Aedes aegypti 5571045 Uncharacterized protein

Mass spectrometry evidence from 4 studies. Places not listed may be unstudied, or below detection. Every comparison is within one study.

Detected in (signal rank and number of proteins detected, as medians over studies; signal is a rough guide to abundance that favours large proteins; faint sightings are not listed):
• larva; rank 200 of 860 (1 study)
• Aag-2 cells; rank 470 of 1400 (1 study)
• adult female; rank 280 of 450 (1 study)
• embryo (Aedes aegypti with Wolbachia pipientis); rank 430 of 1000 (1 study)
• Aag-2 cells (Aedes aegypti with Chikungunya virus); rank 490 of 1300 (1 study)
• testis (Aedes aegypti with Wolbachia pipientis); rank 1000 of 2400 (1 study)
• midgut; rank 1200 of 2900 (1 study)